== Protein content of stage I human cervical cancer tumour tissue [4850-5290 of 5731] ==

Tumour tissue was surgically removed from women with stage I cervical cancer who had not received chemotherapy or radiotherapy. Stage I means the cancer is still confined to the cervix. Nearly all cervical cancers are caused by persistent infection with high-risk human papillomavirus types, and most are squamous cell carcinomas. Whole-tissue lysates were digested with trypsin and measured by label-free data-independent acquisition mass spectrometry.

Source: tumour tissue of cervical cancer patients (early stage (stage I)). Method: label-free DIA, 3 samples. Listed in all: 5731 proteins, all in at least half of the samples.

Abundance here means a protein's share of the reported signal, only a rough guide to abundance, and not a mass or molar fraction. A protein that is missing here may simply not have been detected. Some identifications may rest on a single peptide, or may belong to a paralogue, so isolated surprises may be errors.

Gene,Name,Abundance (ppm),Found in
MED18,Mediator of RNA polymerase II transcription subunit 18,8.7,3/3
INF2,Inverted formin-2,8.7,3/3
ANAPC7,Anaphase-promoting complex subunit 7,8.7,3/3
IPO11,Importin-11,8.7,2/3
TCEAL4,Transcription elongation factor A protein-like 4,8.7,3/3
HCK,Tyrosine-protein kinase HCK,8.7,2/3
AGPAT2,1-acyl-sn-glycerol-3-phosphate acyltransferase beta,8.7,2/3
JUNB,Transcription factor JunB,8.7,2/3
CPB2,Carboxypeptidase B2,8.7,3/3
RBM28,RNA-binding protein 28,8.7,3/3
FANCI,Fanconi anemia group I protein,8.7,2/3
IDUA,Alpha-L-iduronidase,8.7,2/3
FAM241B,Protein FAM241B,8.7,2/3
ARHGAP45,Rho GTPase-activating protein 45,8.7,2/3
SLC30A5,Proton-coupled zinc antiporter SLC30A5,8.6,2/3
ZNF384,Zinc finger protein 384,8.6,2/3
PRKD2,Serine/threonine-protein kinase D2,8.6,3/3
BRAP,BRCA1-associated protein,8.6,3/3
MAN2A2,Alpha-mannosidase 2x,8.6,3/3
ASNS,Asparagine synthetase [glutamine-hydrolyzing],8.6,3/3
USF2,Upstream stimulatory factor 2,8.6,2/3
STAMBP,STAM-binding protein,8.6,3/3
PDK3,"[Pyruvate dehydrogenase (acetyl-transferring)] kinase isozyme 3, mitochondrial",8.6,3/3
NUP188,Nucleoporin NUP188,8.6,3/3
GLE1,mRNA export factor GLE1,8.6,2/3
ELP3,Elongator complex protein 3,8.6,3/3
ADPRH,ADP-ribosylhydrolase ARH1,8.5,3/3
PDCL,Phosducin-like protein,8.5,3/3
ZC3H18,Zinc finger CCCH domain-containing protein 18,8.5,3/3
TRAPPC12,Trafficking protein particle complex subunit 12,8.5,3/3
BCL2L15,Bcl-2-like protein 15,8.5,2/3
SETD1A,Histone-lysine N-methyltransferase SETD1A,8.5,3/3
COMTD1,Catechol O-methyltransferase domain-containing protein 1,8.5,3/3
ENSG00000141030,,8.5,2/3
CGAS,Cyclic GMP-AMP synthase,8.5,2/3
VPS26C,Vacuolar protein sorting-associated protein 26C,8.5,3/3
MMTAG2,Multiple myeloma tumor-associated protein 2,8.5,2/3
TRIP12,E3 ubiquitin-protein ligase TRIP12,8.5,3/3
NECTIN4,Nectin-4,8.4,2/3
GDE1,Glycerophosphodiester phosphodiesterase 1,8.4,3/3
SRGAP2,SLIT-ROBO Rho GTPase-activating protein 2,8.4,3/3
NARS2,Asparaginyl-tRNA synthetase,8.4,3/3
PUS7,Pseudouridylate synthase 7 homolog,8.4,3/3
TRIM65,E3 ubiquitin-protein ligase TRIM65,8.4,2/3
PSMG3,Proteasome assembly chaperone 3,8.4,3/3
CAPN5,Calpain-5,8.4,2/3
KIAA2013,Uncharacterized protein KIAA2013,8.4,2/3
AAMP,Angio-associated migratory cell protein,8.4,3/3
RING1,E3 ubiquitin-protein ligase RING1,8.4,3/3
SLC30A1,Proton-coupled zinc antiporter SLC30A1,8.4,2/3
MBP,Myelin basic protein,8.4,2/3
UCK2,Uridine-cytidine kinase 2,8.4,2/3
KHDRBS3,"KH domain-containing, RNA-binding, signal transduction-associated protein 3",8.3,3/3
RELCH,RAB11-binding protein RELCH,8.3,3/3
CEBPB,CCAAT/enhancer-binding protein beta,8.3,2/3
FAIM,Fas apoptotic inhibitory molecule 1,8.3,3/3
ENPP4,Bis(5'-adenosyl)-triphosphatase ENPP4,8.3,3/3
CHD2,Chromodomain-helicase-DNA-binding protein 2,8.3,3/3
ZMYM2,Zinc finger MYM-type protein 2,8.3,3/3
P3H3,Prolyl 3-hydroxylase 3,8.3,3/3
SCAF8,SR-related and CTD-associated factor 8,8.3,3/3
ABI3BP,Target of Nesh-SH3,8.3,3/3
MMRN2,Multimerin-2,8.3,3/3
CLEC11A,C-type lectin domain family 11 member A,8.3,2/3
SLCO4C1,Solute carrier organic anion transporter family member 4C1,8.3,3/3
GUCY1B1,Guanylate cyclase soluble subunit beta-1,8.3,3/3
GATC,"Glutamyl-tRNA(Gln) amidotransferase subunit C, mitochondrial",8.2,3/3
CDC23,Cell division cycle protein 23 homolog,8.2,2/3
UBE2Q1,Ubiquitin-conjugating enzyme E2 Q1,8.2,2/3
UBR1,E3 ubiquitin-protein ligase UBR1,8.2,3/3
OASL,2'-5'-oligoadenylate synthase-like protein,8.2,2/3
MYO5C,Unconventional myosin-Vc,8.2,3/3
POLR1D,DNA-directed RNA polymerases I and III subunit RPAC2,8.2,2/3
ARHGAP5,Rho GTPase-activating protein 5,8.1,3/3
FCSK,L-fucose kinase,8.1,3/3
ELMO3,Engulfment and cell motility protein 3,8.1,2/3
INTS2,Integrator complex subunit 2,8.1,3/3
SDHAF2,"Succinate dehydrogenase assembly factor 2, mitochondrial",8.1,3/3
HMBS,Porphobilinogen deaminase,8.1,3/3
GIMAP8,GTPase IMAP family member 8,8.1,2/3
USP24,Ubiquitin carboxyl-terminal hydrolase 24,8.1,3/3
RENBP,N-acylglucosamine 2-epimerase,8.1,3/3
SRPK2,SRSF protein kinase 2,8.1,3/3
KRI1,Protein KRI1 homolog,8.1,3/3
TRIM26,Tripartite motif-containing protein 26,8,3/3
ABI3,ABI gene family member 3,8,2/3
DHX8,ATP-dependent RNA helicase DHX8,8,3/3
OCLN,Occludin,8,3/3
MICALL1,MICAL-like protein 1,8,3/3
ENSG00000057935,,8,3/3
SNRNP27,U4/U6.U5 small nuclear ribonucleoprotein 27 kDa protein,8,2/3
MLKL,Mixed lineage kinase domain-like protein,8,2/3
RTN1,Reticulon-1,8,3/3
EPN2,Epsin-2,8,3/3
CBLL1,E3 ubiquitin-protein ligase Hakai,8,2/3
NAXD,ATP-dependent (S)-NAD(P)H-hydrate dehydratase,8,3/3
ITSN1,Intersectin-1,8,3/3
SYNRG,Synergin gamma,8,3/3
WDR70,WD repeat-containing protein 70,8,3/3
DMTN,Dematin,8,3/3
HPF1,Histone PARylation factor 1,8,3/3
RASA1,Ras GTPase-activating protein 1,8,3/3
TTI1,TELO2-interacting protein 1 homolog,7.9,3/3
BCR,Breakpoint cluster region protein,7.9,3/3
RMND5A,E3 ubiquitin-protein transferase RMND5A,7.9,3/3
FAM98C,Protein FAM98C,7.9,2/3
RRP12,RRP12-like protein,7.9,3/3
ENSG00000122545,,7.9,2/3
TBC1D22A,TBC1 domain family member 22A,7.9,3/3
MTX3,Metaxin-3,7.9,3/3
PPFIA1,Liprin-alpha-1,7.9,3/3
ABCD1,ATP-binding cassette sub-family D member 1,7.9,3/3
CD68,Macrosialin,7.9,2/3
VIPAS39,Spermatogenesis-defective protein 39 homolog,7.9,3/3
AKT2,RAC-beta serine/threonine-protein kinase,7.9,3/3
KRT23,"Keratin, type I cytoskeletal 23",7.9,2/3
RBM12B,RNA-binding protein 12B,7.9,3/3
CNOT11,CCR4-NOT transcription complex subunit 11,7.9,2/3
UBAP1,Ubiquitin-associated protein 1,7.8,2/3
CCNK,Cyclin-K,7.8,3/3
MRPS26,Small ribosomal subunit protein mS26,7.8,3/3
ZMAT2,Zinc finger matrin-type protein 2,7.8,2/3
CSNK1G3,Casein kinase I isoform gamma-3,7.8,3/3
HIP1R,Huntingtin-interacting protein 1-related protein,7.8,2/3
LLGL2,LLGL scribble cell polarity complex component 2,7.8,3/3
CD40,Tumor necrosis factor receptor superfamily member 5,7.8,2/3
COG1,Conserved oligomeric Golgi complex subunit 1,7.8,3/3
AAK1,AP2-associated protein kinase 1,7.8,3/3
ARHGEF17,Rho guanine nucleotide exchange factor 17,7.8,2/3
EEF2K,Eukaryotic elongation factor 2 kinase,7.8,2/3
DGAT1,Diacylglycerol O-acyltransferase 1,7.8,2/3
CALCOCO1,Calcium-binding and coiled-coil domain-containing protein 1,7.8,2/3
CISD3,"CDGSH iron-sulfur domain-containing protein 3, mitochondrial",7.7,2/3
TBC1D17,TBC1 domain family member 17,7.7,3/3
MSLN,Mesothelin,7.7,3/3
WDR48,WD repeat-containing protein 48,7.7,3/3
UBE3C,Ubiquitin-protein ligase E3C,7.7,3/3
DNMT3A,DNA (cytosine-5)-methyltransferase 3A,7.7,3/3
EXOC6,Exocyst complex component 6,7.7,3/3
FAM120C,Constitutive coactivator of PPAR-gamma-like protein 2,7.7,3/3
UBAC2,Ubiquitin-associated domain-containing protein 2,7.7,2/3
KLHDC7B,Kelch domain-containing protein 7B,7.7,2/3
ENSG00000153187,,7.7,2/3
DDR1,Epithelial discoidin domain-containing receptor 1,7.6,2/3
ZMYM4,Zinc finger MYM-type protein 4,7.6,2/3
GSDMC,Gasdermin-C,7.6,2/3
B3GLCT,"Beta-1,3-glucosyltransferase",7.6,2/3
LCK,Tyrosine-protein kinase Lck,7.6,2/3
MPP1,55 kDa erythrocyte membrane protein,7.6,3/3
FNDC3B,Fibronectin type III domain-containing protein 3B,7.6,3/3
PPTC7,Protein phosphatase PTC7 homolog,7.6,3/3
HEXIM2,Protein HEXIM2,7.6,3/3
CYP7B1,Cytochrome P450 7B1,7.6,2/3
UNC13D,Protein unc-13 homolog D,7.6,3/3
ENSG00000186081,,7.6,2/3
NCAPH,Condensin complex subunit 2,7.6,2/3
TREX1,Three-prime repair exonuclease 1,7.5,2/3
INPP5D,"Phosphatidylinositol 3,4,5-trisphosphate 5-phosphatase 1",7.5,3/3
PHYKPL,5-phosphohydroxy-L-lysine phospho-lyase,7.5,3/3
PKP2,Plakophilin-2,7.5,3/3
PIK3R4,Phosphoinositide 3-kinase regulatory subunit 4,7.5,3/3
VCPIP1,Deubiquitinating protein VCPIP1,7.5,3/3
CCDC93,Coiled-coil domain-containing protein 93,7.5,3/3
DHX29,ATP-dependent RNA helicase DHX29,7.5,3/3
ERBB2,Receptor tyrosine-protein kinase erbB-2,7.5,3/3
ZBTB8OS,Protein archease,7.5,2/3
POLA1,DNA polymerase alpha catalytic subunit,7.5,2/3
BLOC1S4,Biogenesis of lysosome-related organelles complex 1 subunit 4,7.5,3/3
CREBBP,CREB-binding protein,7.5,3/3
OCRL,Inositol polyphosphate 5-phosphatase OCRL,7.4,3/3
LARS2,"Leucine--tRNA ligase, mitochondrial",7.4,3/3
ENSG00000123728,,7.4,2/3
IRAG1,"Inositol 1,4,5-triphosphate receptor associated 1",7.4,3/3
ENSG00000204936,,7.4,2/3
CWF19L1,CWF19-like protein 1,7.4,3/3
ARID1B,AT-rich interactive domain-containing protein 1B,7.4,3/3
UTP4,U3 small nucleolar RNA-associated protein 4 homolog,7.4,3/3
ENSG00000213626,,7.4,2/3
PDE5A,"cGMP-specific 3',5'-cyclic phosphodiesterase",7.3,3/3
PAK4,Serine/threonine-protein kinase PAK 4,7.3,3/3
MTMR9,Myotubularin-related protein 9,7.3,3/3
TBK1,Serine/threonine-protein kinase TBK1,7.3,3/3
CDK2AP1,Cyclin-dependent kinase 2-associated protein 1,7.3,3/3
LUZP1,Leucine zipper protein 1,7.3,3/3
DHX30,ATP-dependent RNA helicase DHX30,7.3,3/3
EMC8,ER membrane protein complex subunit 8,7.3,2/3
MAP4K4,Mitogen-activated protein kinase kinase kinase kinase 4,7.3,3/3
METTL26,Methyltransferase-like 26,7.3,3/3
DENND2D,DENN domain-containing protein 2D,7.3,3/3
GTPBP3,"5-taurinomethyluridine-[tRNA] synthase subunit GTPB3, mitochondrial",7.3,3/3
ITGAL,Integrin alpha-L,7.3,2/3
NBEAL2,Neurobeachin-like protein 2,7.3,2/3
TRMT61A,tRNA (adenine(58)-N(1))-methyltransferase catalytic subunit TRMT61A,7.3,3/3
MED4,Mediator of RNA polymerase II transcription subunit 4,7.3,3/3
UTP18,U3 small nucleolar RNA-associated protein 18 homolog,7.3,3/3
NOB1,RNA-binding protein NOB1,7.3,3/3
SLC39A14,Metal cation symporter ZIP14,7.2,3/3
SPAST,Spastin,7.2,2/3
DOCK10,Dedicator of cytokinesis protein 10,7.2,3/3
FRK,Tyrosine-protein kinase FRK,7.2,3/3
IQGAP3,Ras GTPase-activating-like protein IQGAP3,7.2,2/3
GOLGA1,Golgin subfamily A member 1,7.2,2/3
DDX20,Probable ATP-dependent RNA helicase DDX20,7.2,2/3
FAM107B,Protein FAM107B,7.2,2/3
ENSG00000134121,,7.2,3/3
EDARADD,Ectodysplasin-A receptor-associated adapter protein,7.1,2/3
RETN,Resistin,7.1,2/3
CHD3,Chromodomain-helicase-DNA-binding protein 3,7.1,3/3
PTAR1,Protein prenyltransferase alpha subunit repeat-containing protein 1,7.1,2/3
TELO2,Telomere length regulation protein TEL2 homolog,7.1,3/3
ENSG00000181163,,7.1,2/3
ITSN2,Intersectin-2,7.1,3/3
PCIF1,mRNA (2'-O-methyladenosine-N(6)-)-methyltransferase,7.1,3/3
BCKDK,Branched-chain alpha-ketoacid dehydrogenase kinase,7.1,2/3
SBNO1,Protein strawberry notch homolog 1,7.1,2/3
PUM3,Pumilio homolog 3,7.1,3/3
RMDN2,Regulator of microtubule dynamics protein 2,7.1,3/3
UBP1,Upstream-binding protein 1,7,3/3
BTK,Tyrosine-protein kinase BTK,7,2/3
ARIH2,E3 ubiquitin-protein ligase ARIH2,7,3/3
TAOK2,Serine/threonine-protein kinase TAO2,7,2/3
GGPS1,Geranylgeranyl pyrophosphate synthase,7,3/3
MED8,Mediator of RNA polymerase II transcription subunit 8,7,2/3
ORC5,Origin recognition complex subunit 5,7,3/3
DCAF1,DDB1- and CUL4-associated factor 1,7,3/3
PECR,Peroxisomal trans-2-enoyl-CoA reductase,7,3/3
SLC1A3,Excitatory amino acid transporter 1,7,2/3
PDK1,"[Pyruvate dehydrogenase (acetyl-transferring)] kinase isozyme 1, mitochondrial",7,2/3
OPA3,Optic atrophy 3 protein,7,2/3
ME1,NADP-dependent malic enzyme,6.9,3/3
MRPS16,Small ribosomal subunit protein bS16m,6.9,2/3
EDEM3,ER degradation-enhancing alpha-mannosidase-like protein 3,6.9,3/3
MED19,Mediator of RNA polymerase II transcription subunit 19,6.9,2/3
LRCH3,DISP complex protein LRCH3,6.9,3/3
SCAF11,Protein SCAF11,6.9,2/3
MED15,Mediator of RNA polymerase II transcription subunit 15,6.9,3/3
MTM1,Myotubularin,6.9,3/3
MAP3K5,Mitogen-activated protein kinase kinase kinase 5,6.9,2/3
AGO3,Protein argonaute-3,6.9,2/3
LPGAT1,Acyl-CoA:lysophosphatidylglycerol acyltransferase 1,6.9,2/3
NCOR1,Nuclear receptor corepressor 1,6.9,2/3
SLC35F6,Solute carrier family 35 member F6,6.9,3/3
TRMT6,tRNA (adenine(58)-N(1))-methyltransferase non-catalytic subunit TRM6,6.9,3/3
NUSAP1,Nucleolar and spindle-associated protein 1,6.9,3/3
PARD3,Partitioning defective 3 homolog,6.8,3/3
MBD1,Methyl-CpG-binding domain protein 1,6.8,2/3
FCHO2,F-BAR domain only protein 2,6.8,2/3
VPS37B,Vacuolar protein sorting-associated protein 37B,6.8,3/3
MRPL16,Large ribosomal subunit protein uL16m,6.8,2/3
SURF2,Surfeit locus protein 2,6.8,2/3
GDPGP1,GDP-D-glucose phosphorylase 1,6.8,2/3
FES,Tyrosine-protein kinase Fes/Fps,6.7,3/3
ARHGEF10L,Rho guanine nucleotide exchange factor 10-like protein,6.7,3/3
HTRA1,Serine protease HTRA1,6.7,3/3
USP11,Ubiquitin carboxyl-terminal hydrolase 11,6.7,3/3
BSDC1,BSD domain-containing protein 1,6.7,3/3
MMP8,Neutrophil collagenase,6.7,3/3
RPS6KA5,Ribosomal protein S6 kinase alpha-5,6.7,3/3
NF1,Neurofibromin,6.6,2/3
RTF2,Replication termination factor 2,6.6,3/3
NSL1,Kinetochore-associated protein NSL1 homolog,6.6,2/3
SLC25A40,Mitochondrial glutathione transporter SLC25A40,6.6,2/3
NSMCE4A,Non-structural maintenance of chromosomes element 4 homolog A,6.6,2/3
UPF2,Regulator of nonsense transcripts 2,6.6,2/3
GMIP,GEM-interacting protein,6.6,3/3
RABGAP1,Rab GTPase-activating protein 1,6.6,3/3
PPP1R12C,Protein phosphatase 1 regulatory subunit 12C,6.6,3/3
ENSG00000011007,,6.6,2/3
DTNBP1,Dysbindin,6.6,3/3
TMCC3,Transmembrane and coiled-coil domain protein 3,6.6,3/3
RETREG2,Reticulophagy regulator 2,6.6,2/3
SQLE,Squalene monooxygenase,6.6,3/3
ADAM17,Disintegrin and metalloproteinase domain-containing protein 17,6.5,2/3
BAG4,BAG family molecular chaperone regulator 4,6.5,3/3
NHLRC3,NHL repeat-containing protein 3,6.5,3/3
ADAM9,Disintegrin and metalloproteinase domain-containing protein 9,6.5,2/3
TACC3,Transforming acidic coiled-coil-containing protein 3,6.5,2/3
ALG12,"Dol-P-Man:Man(7)GlcNAc(2)-PP-Dol alpha-1,6-mannosyltransferase",6.5,3/3
WDR3,WD repeat-containing protein 3,6.5,3/3
CNOT6/CNOT6L,CCR4-NOT transcription complex subunit 6,6.5,3/3
FASTKD2,"FAST kinase domain-containing protein 2, mitochondrial",6.5,2/3
NOC2L,Nucleolar complex protein 2 homolog,6.5,3/3
MROH1,Maestro heat-like repeat-containing protein family member 1,6.5,3/3
SGF29,SAGA-associated factor 29,6.5,3/3
CA12,Carbonic anhydrase 12,6.5,2/3
CCNH,Cyclin-H,6.5,2/3
PI4K2A,Phosphatidylinositol 4-kinase type 2-alpha,6.5,3/3
NR2F1/NR2F2,COUP transcription factor 1,6.5,3/3
NT5DC2,5'-nucleotidase domain-containing protein 2,6.5,3/3
SPECC1L,Cytospin-A,6.4,3/3
RIF1,Telomere-associated protein RIF1,6.4,2/3
CTIF,CBP80/20-dependent translation initiation factor,6.4,3/3
RAB38,Ras-related protein Rab-38,6.4,2/3
MED1,Mediator of RNA polymerase II transcription subunit 1,6.4,3/3
MTHFD2,"Bifunctional methylenetetrahydrofolate dehydrogenase/cyclohydrolase, mitochondrial",6.4,3/3
IDNK,Probable gluconokinase,6.4,3/3
GEMIN4,Gem-associated protein 4,6.4,3/3
KCTD3,BTB/POZ domain-containing protein KCTD3,6.4,2/3
COG8,Conserved oligomeric Golgi complex subunit 8,6.4,3/3
NCF4,Neutrophil cytosol factor 4,6.3,2/3
KDM5C,Lysine-specific demethylase 5C,6.3,2/3
MED21,Mediator of RNA polymerase II transcription subunit 21,6.3,3/3
LENG8,Leukocyte receptor cluster member 8,6.3,2/3
RIN1,Ras and Rab interactor 1,6.3,3/3
ABAT,"4-aminobutyrate aminotransferase, mitochondrial",6.3,3/3
APOBEC3B,DNA dC->dU-editing enzyme APOBEC-3B,6.3,2/3
RCL1,RNA 3'-terminal phosphate cyclase-like protein,6.3,3/3
PLXNA1,Plexin-A1,6.3,3/3
EXD2,Exonuclease 3'-5' domain-containing protein 2,6.3,3/3
RNASE1,Ribonuclease pancreatic,6.2,2/3
IGHV3-15,Immunoglobulin heavy variable 3-15,6.2,2/3
RASAL3,RAS protein activator like-3,6.2,2/3
JUN,Transcription factor Jun,6.2,2/3
TOX4,TOX high mobility group box family member 4,6.2,3/3
YPEL5,Protein yippee-like 5,6.2,3/3
KIN,DNA/RNA-binding protein KIN17,6.2,3/3
INTS1,Integrator complex subunit 1,6.1,3/3
LDLR,Low-density lipoprotein receptor,6.1,2/3
DEGS1,Sphingolipid delta(4)-desaturase DES1,6.1,2/3
WDR33,pre-mRNA 3' end processing protein WDR33,6.1,3/3
EIF4ENIF1,Eukaryotic translation initiation factor 4E transporter,6.1,3/3
TMEM68,DGAT1/2-independent enzyme synthesizing storage lipids,6.1,3/3
PPIP5K2,Inositol hexakisphosphate and diphosphoinositol-pentakisphosphate kinase 2,6.1,2/3
DICER1,Endoribonuclease Dicer,6.1,2/3
PCDH7,Protocadherin-7,6,3/3
CRADD,Death domain-containing protein CRADD,6,2/3
TBXAS1,Thromboxane-A synthase,6,3/3
MYO9B,Unconventional myosin-IXb,6,3/3
BICDL2,BICD family-like cargo adapter 2,6,2/3
PAXBP1,PAX3- and PAX7-binding protein 1,6,2/3
KLF5,Krueppel-like factor 5,6,2/3
RHBDL2,Rhomboid-related protein 2,6,2/3
SUGP2,SURP and G-patch domain-containing protein 2,6,3/3
DNAJB12,DnaJ homolog subfamily B member 12,6,3/3
SENP3,Sentrin-specific protease 3,6,2/3
CTTNBP2NL,CTTNBP2 N-terminal-like protein,6,2/3
MAP7D1,MAP7 domain-containing protein 1,6,3/3
BYSL,Bystin,6,3/3
NEDD1,Protein NEDD1,6,2/3
NCALD,Neurocalcin-delta,6,2/3
RNASE4,Ribonuclease 4,5.9,2/3
NAA35,"N-alpha-acetyltransferase 35, NatC auxiliary subunit",5.9,3/3
GAS7,Growth arrest-specific protein 7,5.9,2/3
TUBGCP3,Gamma-tubulin complex component 3,5.9,3/3
DSN1,Kinetochore-associated protein DSN1 homolog,5.9,2/3
DNTTIP2,Deoxynucleotidyltransferase terminal-interacting protein 2,5.9,3/3
DIMT1,Dimethyladenosine transferase,5.9,3/3
HUS1,Checkpoint protein HUS1,5.9,2/3
RFTN1,Raftlin,5.9,3/3
UBR2,E3 ubiquitin-protein ligase UBR2,5.9,2/3
CCNT1,Cyclin-T1,5.9,2/3
PWP2,Periodic tryptophan protein 2 homolog,5.9,2/3
DOCK8,Dedicator of cytokinesis protein 8,5.8,2/3
FHIP2A,FHF complex subunit HOOK interacting protein 2A,5.8,2/3
PEX5,Peroxisomal targeting signal 1 receptor,5.8,3/3
DPCD,Protein DPCD,5.8,3/3
TUBB8,Tubulin beta-8 chain,5.8,3/3
ARMC6,Armadillo repeat-containing protein 6,5.8,2/3
HAUS5,HAUS augmin-like complex subunit 5,5.8,2/3
LEMD3,Inner nuclear membrane protein Man1,5.8,3/3
APP,Amyloid-beta precursor protein,5.8,2/3
MOXD1,DBH-like monooxygenase protein 1,5.8,2/3
ARVCF,Splicing regulator ARVCF,5.8,3/3
FAM83F,Protein FAM83F,5.8,2/3
GRHL2,Grainyhead-like protein 2 homolog,5.8,2/3
RPTOR,Regulatory-associated protein of mTOR,5.8,3/3
KLKB1,Plasma kallikrein,5.7,2/3
GNAO1,Guanine nucleotide-binding protein G(o) subunit alpha,5.7,2/3
ANTXR1,Anthrax toxin receptor 1,5.7,2/3
NAGLU,Alpha-N-acetylglucosaminidase,5.7,2/3
ANAPC4,Anaphase-promoting complex subunit 4,5.7,3/3
TARS2,"Threonine--tRNA ligase, mitochondrial",5.7,3/3
THOC7,THO complex subunit 7,5.7,3/3
CCDC186,Coiled-coil domain-containing protein 186,5.7,3/3
TUBGCP4,Gamma-tubulin complex component 4,5.7,2/3
CASP10,Caspase-10,5.7,3/3
ZNF22,Zinc finger protein 22,5.7,2/3
PRPF18,Pre-mRNA-splicing factor 18,5.7,2/3
PTPRS,Receptor-type tyrosine-protein phosphatase S,5.7,2/3
AK6,Adenylate kinase isoenzyme 6,5.7,3/3
ASAP1,"Arf-GAP with SH3 domain, ANK repeat and PH domain-containing protein 1",5.7,3/3
METTL13,eEF1A lysine and N-terminal methyltransferase,5.6,3/3
UBE3B,Ubiquitin-protein ligase E3B,5.6,2/3
AASS,"Alpha-aminoadipic semialdehyde synthase, mitochondrial",5.6,2/3
C9orf40,Uncharacterized protein C9orf40,5.6,2/3
YIF1A,Protein YIF1A,5.6,2/3
FBXO21,F-box only protein 21,5.6,2/3
MRPL23,Large ribosomal subunit protein uL23m,5.6,3/3
ARHGEF18,Rho guanine nucleotide exchange factor 18,5.6,3/3
GK,Glycerol kinase,5.6,2/3
PIK3R1,Phosphatidylinositol 3-kinase regulatory subunit alpha,5.6,2/3
COMMD7,COMM domain-containing protein 7,5.6,2/3
NUDT15,Nucleotide triphosphate diphosphatase NUDT15,5.6,3/3
SLMAP,Sarcolemmal membrane-associated protein,5.6,2/3
UTP15,U3 small nucleolar RNA-associated protein 15 homolog,5.6,2/3
ORC3,Origin recognition complex subunit 3,5.6,3/3
HARS2,"Histidine--tRNA ligase, mitochondrial",5.5,2/3
SFSWAP,"Splicing factor, suppressor of white-apricot homolog",5.5,3/3
INPP4A,Inositol polyphosphate-4-phosphatase type I A,5.5,3/3
VMA22,Vacuolar ATPase assembly protein VMA22,5.5,3/3
HAX1,HCLS1-associated protein X-1,5.5,3/3
RNASEL,2-5A-dependent ribonuclease,5.5,2/3
HECTD1,E3 ubiquitin-protein ligase HECTD1,5.5,3/3
EPHA2,Ephrin type-A receptor 2,5.5,3/3
IGFBP2,Insulin-like growth factor-binding protein 2,5.5,3/3
ACTA1,"Actin, alpha skeletal muscle",5.5,3/3
SLC41A3,Solute carrier family 41 member 3,5.5,2/3
ANO10,Anoctamin-10,5.5,3/3
ADAM15,Disintegrin and metalloproteinase domain-containing protein 15,5.5,2/3
MTFR1L,Mitochondrial fission regulator 1-like,5.5,3/3
KDM2A,Lysine-specific demethylase 2A,5.5,2/3
SMC5,Structural maintenance of chromosomes protein 5,5.5,2/3
UBE4B,Ubiquitin conjugation factor E4 B,5.5,3/3
ENSG00000120910,,5.5,2/3
VPS50,Syndetin,5.5,3/3
PHKA2,"Phosphorylase b kinase regulatory subunit alpha, liver isoform",5.5,3/3
SDSL,Serine dehydratase-like,5.4,2/3
TOR2A,Torsin-2A,5.4,2/3
C1orf50,Uncharacterized protein C1orf50,5.4,3/3
RBM34,RNA-binding protein 34,5.4,2/3
TEP1,Telomerase protein component 1,5.4,3/3
DOP1B,Protein DOP1B,5.4,3/3
RFX5,DNA-binding protein RFX5,5.4,2/3
SLC43A3,Equilibrative nucleobase transporter 1,5.3,2/3
TRIM27,Zinc finger protein RFP,5.3,3/3
ENSG00000266953,,5.3,2/3
STBD1,Starch-binding domain-containing protein 1,5.3,3/3
PARP12,Protein mono-ADP-ribosyltransferase PARP12,5.3,2/3
ITCH,E3 ubiquitin-protein ligase Itchy homolog,5.3,3/3
HDAC7,Histone deacetylase 7,5.3,2/3
CRYBG2,Beta/gamma crystallin domain-containing protein 2,5.3,2/3
PIK3CD,"Phosphatidylinositol 4,5-bisphosphate 3-kinase catalytic subunit delta isoform",5.3,3/3
DMAP1,DNA methyltransferase 1-associated protein 1,5.3,2/3
IGHV3-64,Immunoglobulin heavy variable 3-64,5.3,3/3
DOK2,Docking protein 2,5.3,3/3
ZDHHC13,Palmitoyltransferase ZDHHC13,5.3,2/3
CD48,CD48 antigen,5.3,2/3
IGKV1D-13,Immunoglobulin kappa variable 1D-13,5.3,3/3
CPN2,Carboxypeptidase N subunit 2,5.3,2/3
TCAF1,TRPM8 channel-associated factor 1,5.2,3/3
MED10,Mediator of RNA polymerase II transcription subunit 10,5.2,2/3